## Proteome of lumbar dorsal root ganglia from vehicle-treated rats at about four weeks [1-274 of 2741]

Adult rats received four injections of the paclitaxel vehicle on alternate days, and their lumbar dorsal root ganglia (L3 to L6) were collected about four weeks after the first dose. At this time, rats given paclitaxel instead have fully developed mechanical hypersensitivity, so these ganglia are the matching controls. Dorsal root ganglia hold the cell bodies of sensory neurons together with satellite glia, myelinating Schwann cells, connective tissue and blood vessels.

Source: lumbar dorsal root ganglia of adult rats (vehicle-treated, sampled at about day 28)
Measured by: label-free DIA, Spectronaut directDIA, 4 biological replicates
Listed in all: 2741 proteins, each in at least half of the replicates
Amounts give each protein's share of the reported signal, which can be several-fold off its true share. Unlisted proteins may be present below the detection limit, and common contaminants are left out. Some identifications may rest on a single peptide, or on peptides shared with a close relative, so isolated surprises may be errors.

rank	gene	name	share (%)
1	Mpz	Myelin protein P0	3.8
2	Hba1	Hemoglobin subunit alpha-1/2	1.9
3	Hbb	Hemoglobin subunit beta-1	1.8
4	Tuba1b	Tubulin alpha-1B chain	1.6
5	P11517	Hemoglobin subunit beta-2	1.1
6	Nefl	Neurofilament light polypeptide	1.1
7	Mbp	Myelin basic protein	1
8	Prx	Periaxin	0.91
9	Tuba1c	Tubulin alpha-1C chain	0.86
10	Tubb4b	Tubulin beta chain	0.82
11	Actb/Actg1	Actin, cytoplasmic 1	0.8
12	Vim	Vimentin	0.78
13	Nefm	Neurofilament medium polypeptide	0.71
14	LOC102549061	Histone H2B type 1	0.64
15	Fga	Fibrinogen alpha chain	0.64
16	H2ac18	Histone H2A type 1	0.61
17	Tf	Serotransferrin	0.59
18	H4c2	Histone H4	0.55
19	Hspa8	Heat shock cognate 71 kDa protein	0.54
20	Fgb	Fibrinogen beta chain	0.54
21	Fgg	Fibrinogen gamma chain	0.53
22	Atp5f1b	ATP synthase F(1) complex catalytic subunit beta, mitochondrial	0.48
23	Nefh	Neurofilament heavy polypeptide	0.46
24	Prph	Peripherin	0.44
25	Atp5f1a	ATP synthase F(1) complex subunit alpha, mitochondrial	0.42
26	Anxa2	Annexin A2	0.42
27	Hsp90aa1	Heat shock protein HSP 90-alpha	0.41
28	Lum	Lumican	0.39
29	Mdh2	Malate dehydrogenase, mitochondrial	0.37
30	Gapdh	Glyceraldehyde-3-phosphate dehydrogenase	0.36
31	Dpysl2	Dihydropyrimidinase-related protein 2	0.35
32	Ina	Alpha-internexin	0.34
33	Hsp90ab1	Heat shock protein HSP 90-beta	0.34
34	Pkm	Pyruvate kinase PKM	0.33
35	Tubb5	Tubulin beta-5 chain	0.32
36	LOC103694855	Beta-globin	0.32
37	Ckb	Creatine kinase B-type	0.31
38	Tubb2a	Tubulin beta-2A chain	0.31
39	Lamc1	Laminin subunit gamma 1	0.29
40	Eef1a1	Elongation factor 1-alpha 1	0.28
41	Atp1a3	Sodium/potassium-transporting ATPase subunit alpha-3	0.28
42	Hspa5	Endoplasmic reticulum chaperone BiP	0.28
43	Pdia3	Protein disulfide-isomerase A3	0.27
44	Q6LED0	Histone H3.1	0.27
45	Sncg	Gamma-synuclein	0.27
46	Rps27a	Ubiquitin-ribosomal protein eS31 fusion protein	0.26
47	Pmp2	Peripheral myelin protein 2	0.25
48	Ahnak	AHNAK nucleoprotein	0.24
49	A1i3	Alpha-1-inhibitor 3	0.24
50	Col6a2	Collagen type VI alpha 2 chain	0.24
51	Vcp	Transitional endoplasmic reticulum ATPase	0.23
52	Eef1g	Elongation factor 1-gamma	0.23
53	Calr	Calreticulin	0.22
54	Aldoa	Fructose-bisphosphate aldolase A	0.22
55	Anxa5	Annexin A5	0.22
56	Aco2	Aconitate hydratase, mitochondrial	0.22
57	Col6a1	Collagen type VI alpha 1 chain	0.22
58	H1-4	Histone H1.4	0.22
59	Ldhb	L-lactate dehydrogenase B chain	0.21
60	Serpina3l	Serine protease inhibitor A3L	0.21
61	Hsp90b1	Endoplasmin	0.21
62	Vamp3	Vesicle-associated membrane protein 3	0.21
63	Uchl1	Ubiquitin carboxyl-terminal hydrolase isozyme L1	0.21
64	Fau	Small ribosomal subunit protein eS30	0.21
65	Txn	Thioredoxin	0.2
66	Ogn	Osteoglycin	0.2
67	Eno1	Alpha-enolase	0.2
68	Pebp1	Phosphatidylethanolamine-binding protein 1	0.19
69	Serpina1	Alpha-1-antiproteinase	0.19
70	Atp1a1	Sodium/potassium-transporting ATPase subunit alpha-1	0.19
71	Hpx	Hemopexin	0.19
72	Prelp	Prolargin	0.19
73	Ppia	Peptidyl-prolyl cis-trans isomerase A	0.18
74	Tuba4a	Tubulin alpha-4A chain	0.18
75	Nid1	Nidogen-1	0.18
76	Mdh1	Malate dehydrogenase, cytoplasmic	0.18
77	Got2	Aspartate aminotransferase, mitochondrial	0.18
78	Lamb2	Laminin subunit beta-2	0.17
79	Atp5po	ATP synthase peripheral stalk subunit OSCP, mitochondrial	0.17
80	A1m	Alpha-1-macroglobulin	0.17
81	C3	Complement C3	0.17
82	Dcn	Decorin	0.17
83	Ywhaz	14-3-3 protein zeta/delta	0.17
84	Prdx2	Peroxiredoxin-2	0.17
85	Tkt	Transketolase	0.17
86	Hnrnpa2b1	Heterogeneous nuclear ribonucleoproteins A2/B1	0.17
87	Rps3	Small ribosomal subunit protein uS3	0.17
88	Serpina3k	Serine protease inhibitor A3K	0.17
89	Slc25a4	ADP/ATP translocase 1	0.16
90	Lgals1	Galectin-1	0.16
91	Rpl11	Large ribosomal subunit protein uL5	0.16
92	H1-0	Histone H1.0	0.16
93	Lama2	Laminin subunit alpha 2	0.16
94	Sptan1	Spectrin alpha chain, non-erythrocytic 1	0.16
95	Pfn1	Profilin-1	0.16
96	Cnp	2',3'-cyclic-nucleotide 3'-phosphodiesterase	0.16
97	Ywhah	14-3-3 protein eta	0.15
98	Tubb6	Tubulin beta chain	0.15
99	Epb41l2	Erythrocyte membrane protein band 4.1-like 2	0.15
100	Ywhae	14-3-3 protein epsilon	0.14
101	Map1lc3b	Microtubule-associated protein 1 light chain 3 beta	0.14
102	Tubb3	Tubulin beta-3 chain	0.14
103	Map1b	Microtubule-associated protein 1B	0.14
104	H1-5	Histone H1.5	0.14
105	Ldha	L-lactate dehydrogenase A chain	0.14
106	Rpl18	Large ribosomal subunit protein eL18	0.14
107	Anxa6	Annexin	0.14
108	Sptbn1	Spectrin beta chain	0.14
109	Lmna	Lamin A, isoform CRA_b	0.14
110	Dync1h1	Cytoplasmic dynein 1 heavy chain 1	0.13
111	Cltc	Clathrin heavy chain 1	0.13
112	Apoe	Apolipoprotein E	0.13
113	Aldoc	Fructose-bisphosphate aldolase C	0.13
114	Plp1	Myelin proteolipid protein	0.13
115	Epdr1	Mammalian ependymin-related protein 1	0.13
116	Rack1	Small ribosomal subunit protein RACK1	0.13
117	Atp5f1d	ATP synthase F(1) complex subunit delta, mitochondrial	0.13
118	LOC100360057	60S ribosomal protein L22	0.13
119	Hspa12a	Heat shock 70kDa protein 12A (Predicted), isoform CRA_a	0.13
120	Phgdh	D-3-phosphoglycerate dehydrogenase	0.13
121	Park7	Parkinson disease protein 7 homolog	0.13
122	Rps26	Small ribosomal subunit protein eS26	0.13
123	Eif4a2	Eukaryotic initiation factor 4A-II	0.13
124	Eef1b2	Elongation factor 1-beta	0.13
125	Hspg2	Heparan sulfate proteoglycan 2	0.12
126	Slc25a5	ADP/ATP translocase 2	0.12
127	Rps28	Small ribosomal subunit protein eS28	0.12
128	Rpl31	Large ribosomal subunit protein eL31	0.12
129	Hspb1	Heat shock 27kDa protein 1	0.12
130	Flna	Filamin A	0.12
131	Cd9	CD9 antigen	0.12
132	Akr1b1	Aldo-keto reductase family 1 member B1	0.12
133	Eprs	Glutamyl-prolyl-tRNA synthetase	0.12
134	Lamb1	Laminin subunit beta 1	0.12
135	Cd59	CD59 glycoprotein	0.12
136	Cadm4	Cell adhesion molecule 4	0.12
137	Eef2	Elongation factor 2	0.12
138	Slc4a1	Band 3 anion transport protein	0.12
139	Fkbp1a	Peptidyl-prolyl cis-trans isomerase FKBP1A	0.12
140	Rps14	Small ribosomal subunit protein uS11	0.12
141	Immt	MICOS complex subunit MIC60	0.12
142	Srsf3	RCG61099, isoform CRA_b	0.12
143	Hspd1	60 kDa heat shock protein, mitochondrial	0.12
144	Cox4i1	Cytochrome c oxidase subunit 4 isoform 1, mitochondrial	0.11
145	Vcl	Vinculin	0.11
146	Pdha1	Pyruvate dehydrogenase E1 component subunit alpha, somatic form, mitochondrial	0.11
147	Plec	Plectin	0.11
148	Rps18	Small ribosomal subunit protein uS13	0.11
149	Gstp1	Glutathione S-transferase P	0.11
150	Cfl1	Cofilin-1	0.11
151	Tpi1	Triosephosphate isomerase	0.11
152	Rpl26	Large ribosomal subunit protein uL24	0.11
153	Pdhb	Pyruvate dehydrogenase E1 component subunit beta, mitochondrial	0.11
154	Fn1	Fibronectin	0.1
155	Atp1b1	Sodium/potassium-transporting ATPase subunit beta-1	0.1
156	Hnrnpk	Heterogeneous nuclear ribonucleoprotein K	0.1
157	Tubb4a	Tubulin beta chain	0.1
158	Tgfbi	Transforming growth factor, beta-induced	0.1
159	Eef1a2	Elongation factor 1-alpha 2	0.1
160	Ndrg1	Protein NDRG1	0.1
161	Fasn	Fatty acid synthase	0.1
162	Cs	Citrate synthase	0.1
163	Aldh6a1	Methylmalonate-semialdehyde/malonate-semialdehyde dehydrogenase [acylating], mitochondrial	0.1
164	Pgk1	Phosphoglycerate kinase 1	0.1
165	Pgam1	Phosphoglycerate mutase 1	0.1
166	Cd81	Tetraspanin	0.1
167	Vdac1	Non-selective voltage-gated ion channel VDAC1	0.1
168	Cavin1	Caveolae-associated protein 1	0.1
169	Actbl2	Actin, beta-like 2	0.099
170	Rac1	Ras-related C3 botulinum toxin substrate 1	0.099
171	Cct8	Chaperonin subunit 8 (Theta) (Predicted), isoform CRA_a	0.099
172	Ube2n	Ubiquitin-conjugating enzyme E2 N	0.099
173	Col1a1	Collagen alpha-1(I) chain	0.098
174	Glud1	Glutamate dehydrogenase 1, mitochondrial	0.098
175	Mapk3	Mitogen-activated protein kinase 3	0.098
176	Rabl3	RAB, member of RAS oncogene family-like 3	0.098
177	Rpl4	60S ribosomal protein L4	0.097
178	Flnb	Filamin B	0.097
179	Myh9	Myosin heavy chain 9-like 1	0.097
180	Vat1	Synaptic vesicle membrane protein VAT-1 homolog	0.096
181	Ywhag	14-3-3 protein gamma	0.095
182	LOC681355	Similar to potassium channel tetramerisation domain-containing 12b	0.095
183	Got1	Aspartate aminotransferase, cytoplasmic	0.093
184	Prdx1	Peroxiredoxin-1	0.093
185	Uba1	Ubiquitin-like modifier-activating enzyme 1	0.093
186	Rps2	Small ribosomal subunit protein uS5	0.092
187	Actn4	Alpha-actinin-4	0.092
188	Pura	Transcriptional activator protein Pur-alpha	0.092
189	Rpl23a	Large ribosomal subunit protein uL23	0.092
190	Rps4x	Small ribosomal subunit protein eS4	0.092
191	Hspa9	Stress-70 protein, mitochondrial	0.092
192	Fkbp1b	Peptidyl-prolyl cis-trans isomerase FKBP1B	0.091
193	Canx	Calnexin	0.09
194	Mug1	Murinoglobulin-1	0.09
195	Rps9	Small ribosomal subunit protein uS4	0.09
196	Rpl13	Large ribosomal subunit protein eL13	0.09
197	Aldh2	Aldehyde dehydrogenase, mitochondrial	0.09
198	Gdi1	Rab GDP dissociation inhibitor alpha	0.089
199	Ahsg	Alpha-2-HS-glycoprotein	0.089
200	Avil	Advillin	0.088
201	Rpl24	Large ribosomal subunit protein eL24	0.088
202	Rps16	Small ribosomal subunit protein uS9	0.088
203	Abca8a	ATP-binding cassette, subfamily A (ABC1), member 8a	0.088
204	Rps13	Small ribosomal subunit protein uS15	0.087
205	Rpl14	Large ribosomal subunit protein eL14	0.087
206	Col14a1	Collagen type XIV alpha 1 chain	0.087
207	Ctsd	Cathepsin D	0.087
208	Cct3	T-complex protein 1 subunit gamma	0.087
209	Fabp5	Fatty acid-binding protein 5	0.086
210	Pdia6	Protein disulfide-isomerase A6	0.086
211	Rtn3	Reticulon	0.085
212	Apoh	Apolipoprotein H	0.085
213	Rpl7	Large ribosomal subunit protein uL30	0.084
214	Ca1	Carbonic anhydrase 1	0.084
215	Rpl27a	Large ribosomal subunit protein uL15	0.084
216	Rps25	Small ribosomal subunit protein eS25	0.084
217	Idh3a	Isocitrate dehydrogenase [NAD] subunit alpha, mitochondrial	0.084
218	LOC103694865	TATA-binding protein-associated factor 2N-like	0.083
219	Hadhb	Trifunctional enzyme subunit beta, mitochondrial	0.083
220	Cat	Catalase	0.083
221	Rpl13a	Large ribosomal subunit protein uL13	0.083
222	Myl6	Myosin light polypeptide 6	0.082
223	Rab7a	Ras-related protein Rab-7a	0.082
224	Rps8	Small ribosomal subunit protein eS8	0.082
225	Arhgdia	Rho GDP-dissociation inhibitor 1	0.082
226	Cct4	T-complex protein 1 subunit delta	0.082
227	Hk1	Hexokinase-1	0.082
228	Gdi2	Rab GDP dissociation inhibitor beta	0.082
229	Rpn1	Dolichyl-diphosphooligosaccharide--protein glycosyltransferase subunit 1	0.082
230	Dpysl3	Dihydropyrimidinase-related protein 3	0.081
231	Hadha	Trifunctional enzyme subunit alpha, mitochondrial	0.081
232	Mars	Methionyl-tRNA synthetase	0.08
233	Gnai2	Guanine nucleotide-binding protein G(i) subunit alpha-2	0.08
234	Vars1	Valine--tRNA ligase	0.08
235	Rps21	Small ribosomal subunit protein eS21	0.08
236	Pygb	Alpha-1,4 glucan phosphorylase	0.08
237	Atp5f1c	ATP synthase F(1) complex subunit gamma, mitochondrial	0.08
238	Prdx5	Peroxiredoxin-5, mitochondrial	0.08
239	Sod1	Superoxide dismutase [Cu-Zn]	0.08
240	Crp	C-reactive protein	0.079
241	Col28a1	Collagen type XXVIII alpha 1 chain	0.079
242	Ndufa4	NDUFA4, mitochondrial complex-associated	0.079
243	F1LUD3	Uncharacterized protein	0.079
244	Atp5mf	ATP synthase F(0) complex subunit f, mitochondrial	0.078
245	Cct2	T-complex protein 1 subunit beta	0.078
246	Col15a1	Collagen type XV alpha 1 chain	0.077
247	Hp	Haptoglobin	0.077
248	Ddt	D-dopachrome decarboxylase	0.077
249	Rpl7a	Large ribosomal subunit protein eL8	0.077
250	Eno2	Gamma-enolase	0.077
251	Slc25a3	Phosphate carrier protein, mitochondrial	0.076
252	Cryab	Alpha-crystallin B chain	0.076
253	Ndufs1	NADH-ubiquinone oxidoreductase 75 kDa subunit, mitochondrial	0.076
254	Rpl27	Large ribosomal subunit protein eL27	0.076
255	Acly	ATP-citrate synthase	0.075
256	Vdac2	Non-selective voltage-gated ion channel VDAC2	0.075
257	Itgb4	Integrin beta	0.074
258	Cav1	Caveolin-1	0.074
259	Sod2	Superoxide dismutase [Mn], mitochondrial	0.074
260	Ckmt1	Creatine kinase U-type, mitochondrial	0.074
261	Hmgb1l5	High mobility group box 1 like 5	0.073
262	Arf3/Arf1	ADP-ribosylation factor 3	0.073
263	Rtn4	Reticulon-4	0.073
264	Rab11b	Ras-related protein Rab-11B	0.072
265	Serpinh1	Serine (Or cysteine) proteinase inhibitor, clade H, member 1, isoform CRA_b	0.072
266	Hba-a3	Alpha globin	0.071
267	Rpsa	Small ribosomal subunit protein uS2	0.071
268	Stip1	Stress-induced-phosphoprotein 1	0.071
269	Rpl12	Large ribosomal subunit protein uL11	0.071
270	Myl12b	Myosin regulatory light chain 12B	0.071
271	D3ZLD5	Golgin A3	0.071
272	Ppp2r1a	Protein phosphatase 2 (Formerly 2A), regulatory subunit A (PR 65), alpha isoform, isoform CRA_a	0.07
273	Dars1	Aspartate--tRNA ligase, cytoplasmic	0.07
274	Eef1d	Elongation factor 1-delta	0.07

Blood is well represented: haemoglobin chains, serotransferrin and all three fibrinogen chains rank near the top. Peripheral myelin components (myelin protein P0, myelin basic protein, periaxin, peripheral myelin protein 2) are also abundant. Neurofilaments, peripherin, alpha-internexin and gamma-synuclein reflect the neurons.